Chlorocebus sabaeus CDK13 – Cyclin dependent kinase 13 [A0A0D9RRT2]

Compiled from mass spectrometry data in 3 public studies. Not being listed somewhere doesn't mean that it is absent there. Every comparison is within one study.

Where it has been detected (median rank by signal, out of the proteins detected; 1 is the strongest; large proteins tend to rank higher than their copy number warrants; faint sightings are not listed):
COS-7 cells  #1100 of 7900 (1 study)
Vero E6 cells (Chlorocebus sabaeus with Severe acute respiratory syndrome coronavirus 2)  #1700 of 5200 (2 studies, 1600 to 1900)
Vero E6 cells  #1900 of 5100 (2 studies, 1700 to 2200)